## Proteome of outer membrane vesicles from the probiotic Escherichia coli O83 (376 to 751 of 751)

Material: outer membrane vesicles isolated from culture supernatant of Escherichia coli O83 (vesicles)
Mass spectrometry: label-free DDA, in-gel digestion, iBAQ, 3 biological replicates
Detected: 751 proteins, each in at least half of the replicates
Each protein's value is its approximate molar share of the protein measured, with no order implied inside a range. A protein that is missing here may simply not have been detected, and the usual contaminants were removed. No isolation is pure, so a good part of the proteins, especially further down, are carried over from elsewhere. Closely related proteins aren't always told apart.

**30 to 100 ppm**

| gene name | description | usual location |
| --- | --- | --- |
| A0A6D2W0J9 |  |  |
| acnB | Aconitate hydratase B |  |
| apt | Adenine phosphoribosyltransferase | cytoplasm |
| atpE | ATP synthase subunit c | cell inner membrane |
| citE | Citrate lyase subunit beta | cytoplasm |
| cnoX | Chaperedoxin |  |
| coaD | Phosphopantetheine adenylyltransferase | cytoplasm |
| cysP | Thiosulfate-binding protein | periplasm |
| dppA | Dipeptide-binding protein | periplasm |
| fbp | Fructose-1,6-bisphosphatase class 1 | cytoplasm |
| feoB | Fe(2+) transporter FeoB | cell inner membrane |
| fiu | Catecholate siderophore receptor Fiu | cell outer membrane |
| fliE | Flagellar hook-basal body complex protein FliE | bacterial flagellum basal body |
| glpK | Glycerol kinase |  |
| hemE | Uroporphyrinogen decarboxylase | cytoplasm |
| ibpA | Small heat shock protein IbpA | cytoplasm |
| ihfB | Integration host factor subunit beta | cytoplasm |
| ispG | 4-hydroxy-3-methylbut-2-en-1-yl diphosphate synthase (flavodoxin) |  |
| leuS | Leucine--tRNA ligase | cytoplasm |
| lolA | Outer-membrane lipoprotein carrier protein | periplasm |
| lon | Lon protease | cytoplasm |
| menB | 1,4-dihydroxy-2-naphthoyl-CoA synthase |  |
| mltC | Membrane-bound lytic murein transglycosylase C | cell outer membrane |
| mnmG | tRNA uridine 5-carboxymethylaminomethyl modification enzyme MnmG | cytoplasm |
| mreB | Cell shape-determining protein MreB | cytoplasm |
| mrp | Iron-sulfur cluster carrier protein |  |
| nadB | L-aspartate oxidase | cytoplasm |
| nagD | Ribonucleotide monophosphatase NagD |  |
| nikR | Nickel-responsive regulator |  |
| oppA | Periplasmic oligopeptide-binding protein OppA | periplasm |
| phoP | Transcriptional regulatory protein PhoP | cytoplasm |
| ppc | Phosphoenolpyruvate carboxylase |  |
| ppnN | Pyrimidine/purine nucleotide 5'-monophosphate nucleosidase |  |
| pqqL | Probable zinc protease PqqL |  |
| proX | Glycine betaine/proline betaine-binding periplasmic protein | periplasm |
| pth | Peptidyl-tRNA hydrolase | cytoplasm |
| purB | Adenylosuccinate lyase |  |
| pykA | Pyruvate kinase II |  |
| ribA | GTP cyclohydrolase-2 |  |
| rlmB | 23S rRNA (guanosine-2'-O-)-methyltransferase RlmB | cytoplasm |
| rlmJ | Ribosomal RNA large subunit methyltransferase J |  |
| rph | Truncated inactive ribonuclease PH |  |
| rpmF | Large ribosomal subunit protein bL32 |  |
| secE | Protein translocase subunit SecE | cell inner membrane |
| sodA | Superoxide dismutase [Mn] |  |
| trmJ | tRNA (cytidine/uridine-2'-O-)-methyltransferase TrmJ | cytoplasm |
| ubiE | Ubiquinone/menaquinone biosynthesis C-methyltransferase UbiE | cytoplasm |
| yaeH | UPF0325 protein YaeH |  |
| yaiW | Uncharacterized protein YaiW |  |
| yciF | Protein YciF |  |
| yfeX | Dye-decolorizing peroxidase YfeX | cytoplasm |
| yfeY | Uncharacterized protein YfeY |  |
| yhcN | Uncharacterized protein YhcN | periplasm |
| yhhX | Uncharacterized oxidoreductase YhhX |  |

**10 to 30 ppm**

| gene name | protein | usual location |
| --- | --- | --- |
| A0A4S5B3B3 |  |  |
| A0A6D2WQ28 |  |  |
| acuI | Probable acrylyl-CoA reductase AcuI | cytoplasm |
| allR | HTH-type transcriptional repressor AllR |  |
| amiC | N-acetylmuramoyl-L-alanine amidase AmiC | periplasm |
| argT | Lysine/arginine/ornithine-binding periplasmic protein | periplasm |
| aspS | Aspartate--tRNA ligase | cytoplasm |
| atpC | ATP synthase epsilon chain | cell inner membrane |
| bcp | Peroxiredoxin Bcp |  |
| cbpA | Curved DNA-binding protein | cytoplasm and nucleoid |
| cra | Catabolite repressor/activator |  |
| creA | Protein CreA |  |
| cysI | Sulfite reductase [NADPH] hemoprotein beta-component |  |
| dacA | D-alanyl-D-alanine carboxypeptidase DacA | cell inner membrane |
| dacC | D-alanyl-D-alanine carboxypeptidase DacC | cell inner membrane |
| dapB | 4-hydroxy-tetrahydrodipicolinate reductase | cytoplasm |
| ddlA | D-alanine--D-alanine ligase A | cytoplasm |
| ddlB | D-alanine--D-alanine ligase B | cytoplasm |
| def | Peptide deformylase |  |
| deoC | Deoxyribose-phosphate aldolase | cytoplasm |
| diaA | DnaA initiator-associating protein DiaA |  |
| dld | Quinone-dependent D-lactate dehydrogenase | cell inner membrane |
| dnaN | Beta sliding clamp | cytoplasm |
| entF | Enterobactin synthase component F | cytoplasm |
| ettA | Energy-dependent translational throttle protein EttA | cytoplasm |
| fecB | Fe(3+) dicitrate-binding periplasmic protein FecB | periplasm |
| ffh | Signal recognition particle protein | cytoplasm |
| fimC | Chaperone protein FimC | periplasm |
| flgJ | Peptidoglycan hydrolase FlgJ | periplasm |
| flu | Antigen 43 | periplasm and secreted |
| frdA | Fumarate reductase flavoprotein subunit | cell inner membrane |
| frdB | Fumarate reductase iron-sulfur subunit | cell inner membrane |
| frsA | Esterase FrsA |  |
| ftsZ | Cell division protein FtsZ | cytoplasm |
| gadB | Glutamate decarboxylase beta | cytoplasm and membrane |
| gatC | PTS system galactitol-specific EIIC component | cell inner membrane |
| gdhA | NADP-specific glutamate dehydrogenase |  |
| glmM | Phosphoglucosamine mutase |  |
| glmU | Bifunctional protein GlmU | cytoplasm |
| glnQ | Glutamine transport ATP-binding protein GlnQ | cell inner membrane |
| glnS | Glutamine--tRNA ligase | cytoplasm |
| glpD | Aerobic glycerol-3-phosphate dehydrogenase | cytoplasm |
| glpX | Fructose-1,6-bisphosphatase 1 class 2 | cytoplasm |
| gltI | Glutamate/aspartate import solute-binding protein | periplasm |
| gltX | Glutamate--tRNA ligase | cytoplasm |
| glyQ | Glycine--tRNA ligase alpha subunit | cytoplasm |
| glyS | Glycine--tRNA ligase beta subunit | cytoplasm |
| gmhA | Phosphoheptose isomerase | cytoplasm |
| guaC | GMP reductase |  |
| hdfR | HTH-type transcriptional regulator HdfR |  |
| hemB | Delta-aminolevulinic acid dehydratase |  |
| hisJ | Histidine-binding periplasmic protein | periplasm |
| hslV | ATP-dependent protease subunit HslV | cytoplasm |
| hypE | Carbamoyl dehydratase HypE |  |
| icd | Isocitrate dehydrogenase [NADP] |  |
| ihfA | Integration host factor subunit alpha | cytoplasm and nucleoid |
| ilvC | Ketol-acid reductoisomerase (NADP(+)) | cytoplasm |
| infB | Translation initiation factor IF-2 | cytoplasm |
| kbl | 2-amino-3-ketobutyrate coenzyme A ligase |  |
| kdsB | 3-deoxy-manno-octulosonate cytidylyltransferase | cytoplasm |
| lexA | LexA repressor |  |
| metE | 5-methyltetrahydropteroyltriglutamate--homocysteine methyltransferase |  |
| metG | Methionine--tRNA ligase | cytoplasm |
| metJ | Met repressor | cytoplasm |
| mglB | D-galactose/methyl-galactoside binding periplasmic protein MglB | periplasm |
| minC | Septum site-determining protein MinC |  |
| minE | Cell division topological specificity factor |  |
| moeA | Molybdopterin molybdenumtransferase |  |
| mtnN | 5'-methylthioadenosine/S-adenosylhomocysteine nucleosidase |  |
| nagB | Glucosamine-6-phosphate deaminase |  |
| ndh | Type II NADH:quinone oxidoreductase | cell inner membrane |
| nikA | Nickel-binding periplasmic protein | periplasm |
| nlpC | Probable endopeptidase NlpC | cell membrane |
| nrdB | Ribonucleoside-diphosphate reductase 1 subunit beta |  |
| orn | Oligoribonuclease | cytoplasm |
| pepA | Cytosol aminopeptidase |  |
| pfkB | ATP-dependent 6-phosphofructokinase isozyme 2 |  |
| pspE | Thiosulfate sulfurtransferase PspE | periplasm |
| pstS | Phosphate-binding protein PstS | periplasm |
| purC | Phosphoribosylaminoimidazole-succinocarboxamide synthase |  |
| purR | HTH-type transcriptional repressor PurR |  |
| pyrB | Aspartate carbamoyltransferase catalytic subunit |  |
| pyrF | Orotidine 5'-phosphate decarboxylase |  |
| pyrI | Aspartate carbamoyltransferase regulatory chain |  |
| rcnB | Nickel/cobalt homeostasis protein RcnB | periplasm |
| rcsB | Transcriptional regulatory protein RcsB |  |
| rdgC | Recombination-associated protein RdgC | cytoplasm and nucleoid |
| rimO | Ribosomal protein uS12 methylthiotransferase RimO | cytoplasm |
| rpmE | Large ribosomal subunit protein bL31 |  |
| rpoD | RNA polymerase sigma factor RpoD | cytoplasm |
| rraB | Regulator of ribonuclease activity B | cytoplasm |
| rsd | Regulator of sigma D | cytoplasm |
| rseB | Sigma-E factor regulatory protein RseB | periplasm |
| rsmD | Ribosomal RNA small subunit methyltransferase D |  |
| secD | Protein translocase subunit SecD | cell inner membrane |
| slyX | Protein SlyX |  |
| smpB | SsrA-binding protein | cytoplasm |
| spy | Periplasmic chaperone Spy | periplasm |
| ssb | Single-stranded DNA-binding protein |  |
| sspB | Stringent starvation protein B |  |
| sucC | Succinate--CoA ligase [ADP-forming] subunit beta |  |
| sufS | Cysteine desulfurase | cytoplasm |
| tatA | Sec-independent protein translocase protein TatA | cell inner membrane |
| thiE | Thiamine-phosphate synthase |  |
| tktB | Transketolase 2 |  |
| tyrB | Aromatic-amino-acid aminotransferase | cytoplasm |
| ubiT | Ubiquinone biosynthesis accessory factor UbiT |  |
| uspE | Universal stress protein E | cytoplasm |
| uspF | Universal stress protein F |  |
| uvrA | UvrABC system protein A | cytoplasm |
| yaaA | DNA-binding and peroxide stress resistance protein YaaA | cytoplasm |
| yahO | Uncharacterized protein YahO | periplasm |
| yajC | Sec translocon accessory complex subunit YajC | cell inner membrane |
| ybeZ | PhoH-like protein | cytoplasm |
| ybiB | Uncharacterized protein YbiB |  |
| yceD | Large ribosomal RNA subunit accumulation protein YceD |  |
| yciO | Uncharacterized protein YciO |  |
| ydgA | Protein YdgA | cell inner membrane |
| ydjA | Putative NAD(P)H nitroreductase YdjA |  |
| yeaY | Uncharacterized lipoprotein YeaY | cell membrane |
| yeeN | Probable transcriptional regulatory protein YeeN | cytoplasm |
| yfcZ | UPF0381 protein YfcZ |  |
| yfiF | Uncharacterized tRNA/rRNA methyltransferase YfiF |  |
| yggE | Uncharacterized protein YggE |  |
| yggN | Uncharacterized protein YggN |  |
| yggX | Probable Fe(2+)-trafficking protein |  |
| yheO | Uncharacterized protein YheO |  |
| yhjJ | Protein YhjJ | periplasm |
| yibN | Uncharacterized protein YibN |  |
| yncE | Uncharacterized protein YncE |  |
| yoaF | Uncharacterized protein YoaF |  |
| ytfQ | Galactofuranose-binding protein YtfQ | periplasm |

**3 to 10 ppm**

| gene name | name | usual location |
| --- | --- | --- |
| A0A6D2VY06 |  |  |
| acrA | Multidrug efflux pump subunit AcrA | cell inner membrane |
| acs | Acetyl-coenzyme A synthetase |  |
| add | Adenosine deaminase |  |
| aldB | Aldehyde dehydrogenase B |  |
| ansB | L-asparaginase 2 | periplasm |
| bcsC | Cellulose synthase operon protein C |  |
| bepA | Beta-barrel assembly-enhancing protease | periplasm |
| blc | Outer membrane lipoprotein Blc | cell outer membrane |
| cdd | Cytidine deaminase |  |
| clpA | ATP-dependent Clp protease ATP-binding subunit ClpA |  |
| cmk | Cytidylate kinase | cytoplasm |
| cmoA | Carboxy-S-adenosyl-L-methionine synthase |  |
| coaA | Pantothenate kinase | cytoplasm |
| cpdB | 2',3'-cyclic-nucleotide 2'-phosphodiesterase/3'-nucleotidase | periplasm |
| cydA | Cytochrome bd-I ubiquinol oxidase subunit 1 | cell inner membrane |
| cysB | HTH-type transcriptional regulator CysB | cytoplasm |
| dcd | dCTP deaminase |  |
| deaD | ATP-dependent RNA helicase DeaD | cytoplasm |
| degQ | Periplasmic pH-dependent serine endoprotease DegQ | periplasm |
| deoA | Thymidine phosphorylase |  |
| dnaJ | Chaperone protein DnaJ | cytoplasm |
| entH | Proofreading thioesterase EntH | cytoplasm |
| fabZ | 3-hydroxyacyl-[acyl-carrier-protein] dehydratase FabZ | cytoplasm |
| fdhE | Protein FdhE | cytoplasm |
| fimD | Outer membrane usher protein FimD | cell outer membrane |
| fre | NAD(P)H-flavin reductase |  |
| fruK | 1-phosphofructokinase |  |
| ftsE | Cell division ATP-binding protein FtsE | cell inner membrane |
| ftsH | ATP-dependent zinc metalloprotease FtsH | cell inner membrane |
| ftsN | Cell division protein FtsN | cell inner membrane |
| ftsY | Signal recognition particle receptor FtsY | cell inner membrane and cytoplasm |
| gadC | Glutamate/gamma-aminobutyrate antiporter | cell inner membrane |
| glk | Glucokinase | cytoplasm |
| glrR | Transcriptional regulatory protein GlrR | cytoplasm |
| gnsB | Protein GnsB |  |
| gpmB | Probable phosphoglycerate mutase GpmB |  |
| gpsA | Glycerol-3-phosphate dehydrogenase [NAD(P)+] | cytoplasm |
| gshA | Glutamate--cysteine ligase |  |
| guaA | GMP synthase [glutamine-hydrolyzing] |  |
| gyrA | DNA gyrase subunit A | cytoplasm |
| gyrB | DNA gyrase subunit B | cytoplasm |
| hflD | High frequency lysogenization protein HflD | cytoplasm and cell inner membrane |
| hflX | GTPase HflX | cytoplasm |
| hybC | Hydrogenase-2 large chain | cell membrane |
| hybD | Hydrogenase 2 maturation protease |  |
| kdgR | HTH-type transcriptional regulator KdgR | cytoplasm |
| lptB | Lipopolysaccharide export system ATP-binding protein LptB | cytoplasm and cell inner membrane |
| mdoD | Glucans biosynthesis protein D | periplasm |
| mdoG | Glucans biosynthesis protein G | periplasm |
| minD | Septum site-determining protein MinD | cell inner membrane |
| mog | Molybdopterin adenylyltransferase |  |
| mug | G/U mismatch-specific DNA glycosylase | cytoplasm |
| mukE | Chromosome partition protein MukE | cytoplasm and nucleoid |
| murE | UDP-N-acetylmuramoyl-L-alanyl-D-glutamate--2,6-diaminopimelate ligase | cytoplasm |
| nanR | HTH-type transcriptional repressor NanR |  |
| nirB | Nitrite reductase (NADH) large subunit |  |
| nsrR | HTH-type transcriptional repressor NsrR |  |
| obgE | GTPase ObgE/CgtA | cytoplasm |
| pmbA | Metalloprotease PmbA | cytoplasm |
| ppsA | Phosphoenolpyruvate synthase |  |
| proB | Glutamate 5-kinase | cytoplasm |
| psd | Phosphatidylserine decarboxylase proenzyme | cell membrane |
| purU | Formyltetrahydrofolate deformylase |  |
| pxpC | 5-oxoprolinase subunit C |  |
| pyrC | Dihydroorotase |  |
| pyrD | Dihydroorotate dehydrogenase (quinone) | cell membrane |
| rdgB | dITP/XTP pyrophosphatase |  |
| rhlB | ATP-dependent RNA helicase RhlB | cytoplasm |
| ribC | Riboflavin synthase |  |
| ribD | Riboflavin biosynthesis protein RibD |  |
| rluC | Ribosomal large subunit pseudouridine synthase C |  |
| rluD | Ribosomal large subunit pseudouridine synthase D | cytoplasm |
| rna | Ribonuclease I | periplasm and cytoplasm |
| rob | Right origin-binding protein |  |
| rsmA | Ribosomal RNA small subunit methyltransferase A | cytoplasm |
| sdaA | L-serine dehydratase 1 |  |
| secA | Protein translocase subunit SecA | cell inner membrane and cytoplasm |
| slt | Soluble lytic murein transglycosylase | periplasm |
| slyA | Transcriptional regulator SlyA |  |
| speG | Spermidine N(1)-acetyltransferase | cytoplasm |
| srmB | ATP-dependent RNA helicase SrmB | cytoplasm |
| sucA | 2-oxoglutarate dehydrogenase E1 component |  |
| tatE | Sec-independent protein translocase protein TatE | cell inner membrane |
| tcdA | tRNA threonylcarbamoyladenosine dehydratase | membrane |
| tdk | Thymidine kinase | cytoplasm |
| tgt | Queuine tRNA-ribosyltransferase |  |
| thiB | Thiamine-binding periplasmic protein | periplasm |
| thiI | tRNA sulfurtransferase | cytoplasm |
| thrB | Homoserine kinase | cytoplasm |
| trmD | tRNA (guanine-N(1)-)-methyltransferase | cytoplasm |
| truD | tRNA pseudouridine synthase D |  |
| ubiK | Ubiquinone biosynthesis accessory factor UbiK | cytoplasm |
| ugd | UDP-glucose 6-dehydrogenase |  |
| ugpB | sn-glycerol-3-phosphate-binding periplasmic protein UgpB | periplasm |
| uxuA | Mannonate dehydratase |  |
| xthA | Exodeoxyribonuclease III |  |
| yagU | Inner membrane protein YagU | cell inner membrane |
| yahJ | Uncharacterized protein YahJ |  |
| yahK | Aldehyde reductase YahK |  |
| ybfF | Esterase YbfF |  |
| ybjP | Uncharacterized lipoprotein YbjP | cell membrane |
| ycbX | Uncharacterized protein YcbX |  |
| ydbK | Probable pyruvate-flavodoxin oxidoreductase |  |
| yebC | Probable transcriptional regulatory protein YebC | cytoplasm |
| yehZ | Glycine betaine-binding protein YehZ | periplasm |
| ygfZ | tRNA-modifying protein YgfZ | cytoplasm |
| yghJ | Putative lipoprotein AcfD homolog | cell inner membrane |
| yhgF | Protein YhgF |  |
| yieP | Uncharacterized HTH-type transcriptional regulator YieP |  |
| yjcO | Sel1-repeat-containing protein YjcO |  |
| yjdC | HTH-type transcriptional regulator YjdC |  |
| ynfB | UPF0482 protein YnfB |  |
| ynhG | Probable L,D-transpeptidase YnhG | periplasm |
| yqhD | NADPH-dependent aldehyde reductase YqhD |  |
| zapA | Cell division protein ZapA | cytoplasm |
| zinT | Metal-binding protein ZinT | cytoplasm and periplasm |
| zur | Zinc uptake regulation protein |  |

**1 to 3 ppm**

| gene | description | usual location |
| --- | --- | --- |
| A0A6D2W6C1 |  |  |
| A0A6D2XWA2 |  |  |
| agp | Glucose-1-phosphatase | periplasm |
| alaA | Glutamate-pyruvate aminotransferase AlaA | cytoplasm |
| alr | Alanine racemase, biosynthetic |  |
| amiB | N-acetylmuramoyl-L-alanine amidase AmiB | periplasm |
| ampC | Beta-lactamase | periplasm |
| appA | Phytase AppA | periplasm |
| argE | Acetylornithine deacetylase | cytoplasm |
| azoR | FMN-dependent NADH:quinone oxidoreductase |  |
| dapE | Succinyl-diaminopimelate desuccinylase |  |
| dcyD | D-cysteine desulfhydrase |  |
| der | GTPase Der |  |
| eptC | Phosphoethanolamine transferase EptC | cell inner membrane |
| folP | Dihydropteroate synthase |  |
| galK | Galactokinase | cytoplasm |
| gcvT | Aminomethyltransferase |  |
| gmhB | D-glycero-beta-D-manno-heptose-1,7-bisphosphate 7-phosphatase | cytoplasm |
| hcp | Hydroxylamine reductase | cytoplasm |
| hcxB | Hydroxycarboxylate dehydrogenase B |  |
| hflC | Modulator of FtsH protease HflC | cell inner membrane |
| ilvA | L-threonine dehydratase biosynthetic IlvA |  |
| maeB | NADP-dependent malic enzyme |  |
| map | Methionine aminopeptidase |  |
| mfd | Transcription-repair-coupling factor | cytoplasm |
| miaB | tRNA-2-methylthio-N(6)-dimethylallyladenosine synthase | cytoplasm |
| mnmE | tRNA modification GTPase MnmE | cytoplasm |
| mpl | UDP-N-acetylmuramate--L-alanyl-gamma-D-glutamyl-meso-2,6-diaminoheptandioate ligase | secreted |
| murF | UDP-N-acetylmuramoyl-tripeptide--D-alanyl-D-alanine ligase | cytoplasm |
| murI | Glutamate racemase |  |
| nagC | DNA-binding transcriptional dual regulator NagC |  |
| narG | Respiratory nitrate reductase 1 alpha chain | cell membrane |
| narH | Respiratory nitrate reductase 1 beta chain | cell membrane |
| nrdD | Anaerobic ribonucleoside-triphosphate reductase |  |
| nudJ | Phosphatase NudJ |  |
| pbpG | D-alanyl-D-alanine endopeptidase | periplasm |
| ppiD | Periplasmic chaperone PpiD | cell inner membrane |
| ppk | Polyphosphate kinase | cell membrane |
| prmB | Ribosomal protein uL3 glutamine methyltransferase |  |
| pssA | CDP-diacylglycerol--serine O-phosphatidyltransferase PssA | cytoplasm and cell inner membrane |
| ptsG | PTS system glucose-specific EIICB component | cell inner membrane |
| purH | Bifunctional purine biosynthesis protein PurH |  |
| rapA | RNA polymerase-associated protein RapA |  |
| rlmH | Ribosomal RNA large subunit methyltransferase H | cytoplasm |
| secY | Protein translocase subunit SecY | cell inner membrane |
| selD | Selenide, water dikinase |  |
| serA | D-3-phosphoglycerate dehydrogenase |  |
| thrC | Threonine synthase |  |
| ubiF | 3-demethoxyubiquinol 3-hydroxylase | cytoplasm |
| waaF | Lipopolysaccharide heptosyltransferase 2 |  |
| wecB | UDP-N-acetylglucosamine 2-epimerase | cytoplasm |
| yajO | 1-deoxyxylulose-5-phosphate synthase YajO |  |
| ybeL | Uncharacterized protein YbeL |  |
| ybjS | Uncharacterized protein YbjS |  |
| yceI | Protein YceI | periplasm |
| yejK | Nucleoid-associated protein YejK | cytoplasm and nucleoid |
| yfhM | Alpha-2-macroglobulin | cell inner membrane |
| yicC | Endoribonuclease YicC |  |
| yidC | Membrane protein insertase YidC | cell inner membrane |
| yiiQ | Uncharacterized protein YiiQ |  |
| ynjE | Thiosulfate sulfurtransferase YnjE | periplasm |
| yohF | Uncharacterized oxidoreductase YohF |  |

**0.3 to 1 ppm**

| gene | description |
| --- | --- |
| napA | Periplasmic nitrate reductase |
| nnr | Bifunctional NAD(P)H-hydrate repair enzyme Nnr |
| nrdE | Ribonucleoside-diphosphate reductase 2 subunit alpha |
| rlmL | Ribosomal RNA large subunit methyltransferase K/L |
| sbp | Sulfate-binding protein |
| thrA | Bifunctional aspartokinase/homoserine dehydrogenase 1 |
| topA | DNA topoisomerase 1 |
| tyrR | HTH-type transcriptional regulatory protein TyrR |
| ubiD | 3-octaprenyl-4-hydroxybenzoate carboxy-lyase |
| yhbW | Luciferase-like monooxygenase |